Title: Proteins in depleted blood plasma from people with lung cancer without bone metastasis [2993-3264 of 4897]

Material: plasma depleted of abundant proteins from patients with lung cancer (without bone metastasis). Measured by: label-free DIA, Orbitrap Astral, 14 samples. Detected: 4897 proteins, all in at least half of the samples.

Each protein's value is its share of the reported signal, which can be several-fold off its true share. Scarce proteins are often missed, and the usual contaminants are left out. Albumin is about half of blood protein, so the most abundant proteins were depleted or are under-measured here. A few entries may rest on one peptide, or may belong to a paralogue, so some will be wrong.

LOXL3 (Lysyl oxidase homolog 3): 20 ppm; MRPL4 (Large ribosomal subunit protein uL4m): 20 ppm; ATAD1 (Outer mitochondrial transmembrane helix translocase): 20 ppm; YARS2 (Tyrosine--tRNA ligase, mitochondrial): 20 ppm; SPAG9 (C-Jun-amino-terminal kinase-interacting protein 4): 20 ppm; ALG3 (Dol-P-Man:Man(5)GlcNAc(2)-PP-Dol alpha-1,3-mannosyltransferase): 20 ppm; VPS28 (Vacuolar protein sorting-associated protein 28 homolog): 20 ppm; HSDL2 (Hydroxysteroid dehydrogenase-like protein 2): 20 ppm; UCHL5 (Ubiquitin carboxyl-terminal hydrolase isozyme L5): 20 ppm, seen in 13 of 14; CTDSP1 (Carboxy-terminal domain RNA polymerase II polypeptide A small phosphatase 1): 20 ppm; RPL22 (Large ribosomal subunit protein eL22): 20 ppm; DNAJC7 (DnaJ homolog subfamily C member 7): 20 ppm.
CTSH (Pro-cathepsin H): 20 ppm; NDST1 (Bifunctional heparan sulfate N-deacetylase/N-sulfotransferase 1): 20 ppm; MMP25 (Matrix metalloproteinase-25): 20 ppm; ARL3 (ADP-ribosylation factor-like protein 3): 20 ppm, seen in 13 of 14; EIF2AK2 (Interferon-induced, double-stranded RNA-activated protein kinase): 20 ppm; DDAH2 (Putative hydrolase DDAH2): 20 ppm; ABAT (4-aminobutyrate aminotransferase, mitochondrial): 20 ppm; MENT (Protein MENT): 20 ppm, seen in 13 of 14; CNBP (CCHC-type zinc finger nucleic acid binding protein): 20 ppm; STUB1 (E3 ubiquitin-protein ligase CHIP): 20 ppm; ARIH1 (E3 ubiquitin-protein ligase ARIH1): 20 ppm; TIMM8A (Mitochondrial import inner membrane translocase subunit Tim8 A): 20 ppm, seen in 12 of 14.
MIOS (GATOR2 complex protein MIOS): 20 ppm; PSMB6 (Proteasome subunit beta type-6): 20 ppm; LAMC1 (Laminin subunit gamma-1): 20 ppm; GIPC3 (PDZ domain-containing protein GIPC3): 20 ppm; GNS (N-acetylglucosamine-6-sulfatase): 20 ppm; AHSA1 (Activator of 90 kDa heat shock protein ATPase homolog 1): 20 ppm; MTHFR (Methylenetetrahydrofolate reductase (NADPH)): 20 ppm; COMMD2 (COMM domain-containing protein 2): 20 ppm; MRPL1 (Large ribosomal subunit protein uL1m): 20 ppm; STK3 (Serine/threonine-protein kinase 3): 20 ppm; RAP2A (Ras-related protein Rap-2a): 20 ppm; ALDH9A1 (4-trimethylaminobutyraldehyde dehydrogenase): 20 ppm.
SHC1 (SHC-transforming protein 1): 20 ppm; CRACD (Capping protein-inhibiting regulator of actin dynamics): 20 ppm; MT-ND2 (NADH-ubiquinone oxidoreductase chain 2): 20 ppm; RNASEL (2-5A-dependent ribonuclease): 20 ppm; GLCE (D-glucuronyl C5-epimerase): 20 ppm; NFU1 (NFU1 iron-sulfur cluster scaffold homolog, mitochondrial): 20 ppm; BPIFA1 (BPI fold-containing family A member 1): 20 ppm; FKBP4 (Peptidyl-prolyl cis-trans isomerase FKBP4): 20 ppm, seen in 13 of 14; XPOT (Exportin-T): 20 ppm; SLC30A1 (Proton-coupled zinc antiporter SLC30A1): 20 ppm; VIRMA (Protein virilizer homolog): 20 ppm, seen in 13 of 14; THBS3 (Thrombospondin-3): 20 ppm.
MPC1 (Mitochondrial pyruvate carrier 1): 20 ppm, seen in 12 of 14; CDKN1A (Cyclin-dependent kinase inhibitor 1): 20 ppm; AGPAT4 (1-acyl-sn-glycerol-3-phosphate acyltransferase delta): 20 ppm; MPP7 (MAGUK p55 subfamily member 7): 20 ppm; RILP (Rab-interacting lysosomal protein): 20 ppm; MAN2B1 (Lysosomal alpha-mannosidase): 20 ppm; NIPSNAP3B (Protein NipSnap homolog 3B): 20 ppm; TRIOBP (TRIO and F-actin-binding protein): 20 ppm; GCN1 (Stalled ribosome sensor GCN1): 20 ppm; OASL (2'-5'-oligoadenylate synthase-like protein): 20 ppm, seen in 13 of 14; SURF1 (Surfeit locus protein 1): 20 ppm; POR (NADPH--cytochrome P450 reductase): 20 ppm.
PTBP2 (Polypyrimidine tract-binding protein 2): 20 ppm, seen in 12 of 14; GOPC (Golgi-associated PDZ and coiled-coil motif-containing protein): 20 ppm; ECPAS (Proteasome adapter and scaffold protein ECM29): 20 ppm; BST1 (ADP-ribosyl cyclase/cyclic ADP-ribose hydrolase 2): 20 ppm; FAM174A (Membrane protein FAM174A): 20 ppm; NAMPT (Nicotinamide phosphoribosyltransferase): 20 ppm; PRMT1 (Protein arginine N-methyltransferase 1): 20 ppm; C11orf68 (UPF0696 protein C11orf68): 20 ppm; RPS3 (Small ribosomal subunit protein uS3): 20 ppm; GIGYF2 (GRB10-interacting GYF protein 2): 19 ppm; UBL4A (Ubiquitin-like protein 4A): 19 ppm; SLC17A5 (Sialin): 19 ppm.
RAB34 (Ras-related protein Rab-34): 19 ppm; DLG1 (Disks large homolog 1): 19 ppm; ACACA (Acetyl-CoA carboxylase 1): 19 ppm; F2R (Proteinase-activated receptor 1): 19 ppm; AP1S1 (AP-1 complex subunit sigma-1A): 19 ppm; CNOT7 (CCR4-NOT transcription complex subunit 7): 19 ppm, seen in 11 of 14; MRPL19 (Large ribosomal subunit protein bL19m): 19 ppm; BAK1 (Bcl-2 homologous antagonist/killer): 19 ppm, seen in 13 of 14; FBLN7 (Fibulin-7): 19 ppm; FAM91A1 (Protein FAM91A1): 19 ppm; ST8SIA4 (CMP-N-acetylneuraminate-poly-alpha-2,8-sialyltransferase): 19 ppm; NIPA1 (Magnesium transporter NIPA1): 19 ppm, seen in 13 of 14.
PARP12 (Protein mono-ADP-ribosyltransferase PARP12): 19 ppm, seen in 13 of 14; SYAP1 (Synapse-associated protein 1): 19 ppm; HECTD4 (Probable E3 ubiquitin-protein ligase HECTD4): 19 ppm; DOCK1 (Dedicator of cytokinesis protein 1): 19 ppm; RBCK1 (RanBP-type and C3HC4-type zinc finger-containing protein 1): 19 ppm, seen in 13 of 14; NUP42 (Nucleoporin NUP42): 19 ppm, seen in 8 of 14; ENG (Endoglin): 19 ppm; BRCA2 (Breast cancer type 2 susceptibility protein): 19 ppm; SEC13 (Protein SEC13 homolog): 19 ppm; NT5C (5'(3')-deoxyribonucleotidase, cytosolic type): 19 ppm; TRAPPC8 (Trafficking protein particle complex subunit 8): 19 ppm; TAB1 (TGF-beta-activated kinase 1 and MAP3K7-binding protein 1): 19 ppm.
TOMM22 (Mitochondrial import receptor subunit TOM22 homolog): 19 ppm; MOSPD2 (Motile sperm domain-containing protein 2): 19 ppm; TRAPPC9 (Trafficking protein particle complex subunit 9): 19 ppm; PCF11 (Pre-mRNA cleavage complex 2 protein Pcf11): 19 ppm, seen in 12 of 14; GALNT10 (Polypeptide N-acetylgalactosaminyltransferase 10): 19 ppm; MRPL12 (Large ribosomal subunit protein bL12m): 19 ppm; GOLGA2 (Golgin subfamily A member 2): 19 ppm; TRAF6 (TNF receptor-associated factor 6): 19 ppm; NUBP2 (Cytosolic Fe-S cluster assembly factor NUBP2): 19 ppm; MTOR (Serine/threonine-protein kinase mTOR): 19 ppm; BSDC1 (BSD domain-containing protein 1): 19 ppm; BAD (Bcl2-associated agonist of cell death): 19 ppm.
RPS14 (Small ribosomal subunit protein uS11): 19 ppm; COMTD1 (Catechol O-methyltransferase domain-containing protein 1): 19 ppm; CCL16 (C-C motif chemokine 16): 19 ppm; GSTM1 (Glutathione S-transferase Mu 1): 19 ppm, seen in 7 of 14; TARDBP (TAR DNA-binding protein 43): 19 ppm; MEMO1 (Protein MEMO1): 19 ppm; SERPINA11 (Serpin A11): 19 ppm; ALG2 (Alpha-1,3/1,6-mannosyltransferase ALG2): 19 ppm; LSM1 (U6 snRNA-associated Sm-like protein LSm1): 19 ppm, seen in 12 of 14; LYPLA2 (Acyl-protein thioesterase 2): 19 ppm; KSR2 (Kinase suppressor of Ras 2): 19 ppm; SNX18 (Sorting nexin-18): 19 ppm.
GPR107 (Protein GPR107): 19 ppm; IGKV1-37/IGKV1D-37 (Probable non-functional immunoglobulinn kappa variable 1-37): 19 ppm; CUL4A (Cullin-4A): 19 ppm; MMAA (Methylmalonic aciduria type A protein, mitochondrial): 18 ppm, seen in 13 of 14; PPP3CB (Serine/threonine-protein phosphatase 2B catalytic subunit beta isoform): 18 ppm; DCTN5 (Dynactin subunit 5): 18 ppm; MMGT1 (ER membrane protein complex subunit 5): 18 ppm; RIOK3 (Serine/threonine-protein kinase RIO3): 18 ppm, seen in 13 of 14; PPP1R12C (Protein phosphatase 1 regulatory subunit 12C): 18 ppm; SLC30A5 (Proton-coupled zinc antiporter SLC30A5): 18 ppm; CNPY2 (Protein canopy homolog 2): 18 ppm, seen in 13 of 14; OXA1L (Mitochondrial inner membrane protein OXA1L): 18 ppm, seen in 13 of 14.
HNRNPF (Heterogeneous nuclear ribonucleoprotein F): 18 ppm, seen in 13 of 14; TIMM10 (Mitochondrial import inner membrane translocase subunit Tim10): 18 ppm; BCKDK (Branched-chain alpha-ketoacid dehydrogenase kinase): 18 ppm; IGKV6-21 (Immunoglobulin kappa variable 6-21): 18 ppm; MEAK7 (MTOR-associated protein MEAK7): 18 ppm; PFDN5 (Prefoldin subunit 5): 18 ppm; ARG1 (Arginase-1): 18 ppm; LSM6 (U6 snRNA-associated Sm-like protein LSm6): 18 ppm; TSPAN4 (Tetraspanin-4): 18 ppm; OSBPL3 (Oxysterol-binding protein-related protein 3): 18 ppm; LSM14A (Protein LSM14 homolog A): 18 ppm; NDUFC1 (NADH dehydrogenase [ubiquinone] 1 subunit C1, mitochondrial): 18 ppm.
CIAO1 (Probable cytosolic iron-sulfur protein assembly protein CIAO1): 18 ppm; TIMM13 (Mitochondrial import inner membrane translocase subunit Tim13): 18 ppm; TMEM175 (Endosomal/lysosomal proton channel TMEM175): 18 ppm; UGDH (UDP-glucose 6-dehydrogenase): 18 ppm; RABEP2 (Rab GTPase-binding effector protein 2): 18 ppm; TMEM68 (DGAT1/2-independent enzyme synthesizing storage lipids): 18 ppm, seen in 13 of 14; CRISPLD2 (Cysteine-rich secretory protein LCCL domain-containing 2): 18 ppm, seen in 13 of 14; EIF1B/EIF1 (Eukaryotic translation initiation factor 1b): 18 ppm; ALG8 (Dolichyl pyrophosphate Glc1Man9GlcNAc2 alpha-1,3-glucosyltransferase): 18 ppm, seen in 13 of 14; MLYCD (Malonyl-CoA decarboxylase, mitochondrial): 18 ppm; TMTC4/TMTC1 (Protein O-mannosyl-transferase TMTC4): 18 ppm, seen in 13 of 14; TLL2 (Tolloid-like protein 2): 18 ppm.
EML6 (Echinoderm microtubule-associated protein-like 6): 18 ppm, seen in 13 of 14; RPS17 (Small ribosomal subunit protein eS17): 18 ppm; CHORDC1 (Cysteine and histidine-rich domain-containing protein 1): 18 ppm; TBL2 (Transducin beta-like protein 2): 18 ppm; FOXRED1 (FAD-dependent oxidoreductase domain-containing protein 1): 18 ppm, seen in 13 of 14; ARHGAP35 (Rho GTPase-activating protein 35): 18 ppm; TRAPPC6B (Trafficking protein particle complex subunit 6B): 18 ppm; DNAJC1 (DnaJ homolog subfamily C member 1): 18 ppm, seen in 13 of 14; THOP1 (Thimet oligopeptidase): 18 ppm; TMEM50A (Transmembrane protein 50A): 18 ppm, seen in 13 of 14; MYH11 (Myosin-11): 18 ppm; RNF11 (RING finger protein 11): 18 ppm.
MYO6 (Unconventional myosin-VI): 18 ppm; ITCH (E3 ubiquitin-protein ligase Itchy homolog): 18 ppm; ISLR (Immunoglobulin superfamily containing leucine-rich repeat protein): 18 ppm; CISD1 (CDGSH iron-sulfur domain-containing protein 1): 18 ppm; SUMO2 (Small ubiquitin-related modifier 2): 18 ppm, seen in 13 of 14; MTMR2 (Phosphatidylinositol-3,5-bisphosphate 3-phosphatase MTMR2): 18 ppm, seen in 13 of 14; TM9SF1 (Transmembrane 9 superfamily member 1): 18 ppm; ADAMTS13 (A disintegrin and metalloproteinase with thrombospondin motifs 13): 18 ppm; DDX23 (Probable ATP-dependent RNA helicase DDX23): 18 ppm, seen in 13 of 14; IBA57 (Iron-sulfur cluster assembly factor IBA57, mitochondrial): 18 ppm; PNPLA6 (Patatin-like phospholipase domain-containing protein 6): 18 ppm; DYNC1I2 (Cytoplasmic dynein 1 intermediate chain 2): 18 ppm, seen in 13 of 14.
HPS4 (BLOC-3 complex member HPS4): 18 ppm; TUBGCP2 (Gamma-tubulin complex component 2): 18 ppm; ABCD1 (ATP-binding cassette sub-family D member 1): 18 ppm; TNPO3 (Transportin-3): 18 ppm; STAMBP (STAM-binding protein): 18 ppm; DGUOK (Deoxyguanosine kinase, mitochondrial): 18 ppm, seen in 13 of 14; RFT1 (Man(5)GlcNAc(2)-PP-dolichol translocation protein RFT1): 18 ppm; CHMP1A (Charged multivesicular body protein 1a): 18 ppm; SPRYD7 (SPRY domain-containing protein 7): 18 ppm; COG6 (Conserved oligomeric Golgi complex subunit 6): 18 ppm; PTRH2 (Peptidyl-tRNA hydrolase 2, mitochondrial): 18 ppm; LIPG (Endothelial lipase): 18 ppm.
KPNA3 (Importin subunit alpha-4): 18 ppm; PTAFR (Platelet-activating factor receptor): 18 ppm; ANXA2 (Annexin A2): 18 ppm; STXBP1 (Syntaxin-binding protein 1): 18 ppm; CD82 (CD82 antigen): 18 ppm; TSNAX (Translin-associated protein X): 18 ppm, seen in 13 of 14; LTBP3 (Latent-transforming growth factor beta-binding protein 3): 18 ppm; PAAF1 (Proteasomal ATPase-associated factor 1): 18 ppm, seen in 12 of 14; RAB22A (Ras-related protein Rab-22A): 17 ppm; B4GALT1 (Beta-1,4-galactosyltransferase 1): 17 ppm; SLC4A2 (Anion exchange protein 2): 17 ppm; DCAF7 (DDB1- and CUL4-associated factor 7): 17 ppm.
ADGRV1 (Adhesion G-protein coupled receptor V1): 17 ppm; CYLD (Ubiquitin carboxyl-terminal hydrolase CYLD): 17 ppm; TRA2B (Transformer-2 protein homolog beta): 17 ppm; WASF3 (Actin-binding protein WASF3): 17 ppm; PDPK1 (3-phosphoinositide-dependent protein kinase 1): 17 ppm; WASF1 (Actin-binding protein WASF1): 17 ppm; YIPF4 (Protein YIPF4): 17 ppm, seen in 13 of 14; FAM3C (Protein FAM3C): 17 ppm; LPL (Lipoprotein lipase): 17 ppm; EIF6 (Eukaryotic translation initiation factor 6): 17 ppm; RBBP9 (Serine hydrolase RBBP9): 17 ppm; RGS5 (Regulator of G-protein signaling 5): 17 ppm, seen in 9 of 14.
ARHGAP5 (Rho GTPase-activating protein 5): 17 ppm; EIF3G (Eukaryotic translation initiation factor 3 subunit G): 17 ppm; C1QTNF9 (Complement C1q and tumor necrosis factor-related protein 9A): 17 ppm; ERLEC1 (Endoplasmic reticulum lectin 1): 17 ppm; EMC6 (ER membrane protein complex subunit 6): 17 ppm; RAPGEF2 (Rap guanine nucleotide exchange factor 2): 17 ppm; EZR (Ezrin): 17 ppm; SLC39A3 (Zinc transporter ZIP3): 17 ppm; TRAPPC2L (Trafficking protein particle complex subunit 2-like protein): 17 ppm; GALK2 (N-acetylgalactosamine kinase): 17 ppm, seen in 12 of 14; DNAJB4 (DnaJ homolog subfamily B member 4): 17 ppm, seen in 13 of 14; LRCH1 (Leucine-rich repeat and calponin homology domain-containing protein 1): 17 ppm.
ADAMDEC1 (ADAM DEC1): 17 ppm; APAF1 (Apoptotic protease-activating factor 1): 17 ppm; HTATIP2 (Protein HTATIP2): 17 ppm; C1GALT1 (Glycoprotein-N-acetylgalactosamine 3-beta-galactosyltransferase 1): 17 ppm; MYO1F (Unconventional myosin-If): 17 ppm; OMA1 (Metalloendopeptidase OMA1, mitochondrial): 17 ppm, seen in 13 of 14; IGKV2-40/IGKV2D-40 (Immunoglobulin kappa variable 2-40): 17 ppm; B3GAT3 (Galactosylgalactosylxylosylprotein 3-beta-glucuronosyltransferase 3): 17 ppm; TSC2 (Tuberin): 17 ppm; NPL (N-acetylneuraminate lyase): 17 ppm; AGPAT5 (1-acyl-sn-glycerol-3-phosphate acyltransferase epsilon): 17 ppm; COG7 (Conserved oligomeric Golgi complex subunit 7): 17 ppm.
IGKV6D-21 (Immunoglobulin kappa variable 6D-21): 17 ppm; NAT1 (Arylamine N-acetyltransferase 1): 17 ppm, seen in 12 of 14; NAXD (ATP-dependent (S)-NAD(P)H-hydrate dehydratase): 17 ppm; MGAT4B (Alpha-1,3-mannosyl-glycoprotein 4-beta-N-acetylglucosaminyltransferase B): 17 ppm; VAMP5 (Vesicle-associated membrane protein 5): 17 ppm; DAP3 (Small ribosomal subunit protein mS29): 17 ppm, seen in 13 of 14; HS1BP3 (HCLS1-binding protein 3): 17 ppm; TMEM126A (Transmembrane protein 126A): 17 ppm; COMMD8 (COMM domain-containing protein 8): 17 ppm, seen in 13 of 14; GSK3A (Glycogen synthase kinase-3 alpha): 17 ppm; GHITM (Growth hormone-inducible transmembrane protein): 17 ppm; EIF2B2 (Translation initiation factor eIF2B subunit beta): 17 ppm.
CLNS1A (Methylosome subunit pICln): 17 ppm; MTMR14 (Phosphatidylinositol-3,5-bisphosphate 3-phosphatase MTMR14): 17 ppm; TIMM29 (Mitochondrial import inner membrane translocase subunit Tim29): 17 ppm; CNOT10 (CCR4-NOT transcription complex subunit 10): 17 ppm, seen in 12 of 14; PRKAG2 (5'-AMP-activated protein kinase subunit gamma-2): 17 ppm; NME4 (Nucleoside diphosphate kinase, mitochondrial): 17 ppm; FEN1 (Flap endonuclease 1): 17 ppm, seen in 10 of 14; NONO (Non-POU domain-containing octamer-binding protein): 17 ppm, seen in 13 of 14; COX15 (Heme A synthase COX15): 17 ppm; DPP3 (Dipeptidyl peptidase 3): 17 ppm; COG8 (Conserved oligomeric Golgi complex subunit 8): 17 ppm; FNTA (Protein farnesyltransferase/geranylgeranyltransferase type-1 subunit alpha): 17 ppm.
ARMC6 (Armadillo repeat-containing protein 6): 17 ppm; SPHK1 (Sphingosine kinase 1): 17 ppm; TJP1 (Tight junction protein 1): 17 ppm; ZNRF2 (E3 ubiquitin-protein ligase ZNRF2): 17 ppm; BCAS3 (BCAS3 microtubule associated cell migration factor): 17 ppm; SLC8A3 (Sodium/calcium exchanger 3): 17 ppm, seen in 13 of 14; OSGEP (tRNA N6-adenosine threonylcarbamoyltransferase): 17 ppm; GAN (Gigaxonin): 17 ppm.